Felis catus ATP2A2 Sarcoplasmic/endoplasmic reticulum calcium ATPase 2

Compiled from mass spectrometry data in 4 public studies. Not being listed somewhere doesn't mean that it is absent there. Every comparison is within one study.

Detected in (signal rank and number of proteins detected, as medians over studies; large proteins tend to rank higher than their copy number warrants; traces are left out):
* heart  rank 16 of 530 (1 study)
* skeletal muscle  rank 190 of 2100 (1 study)
* renal cortex  rank 320 of 2600 (1 study)
* renal medulla  rank 770 of 2400 (1 study)
* oocytes  rank 1100 of 3200 (1 study)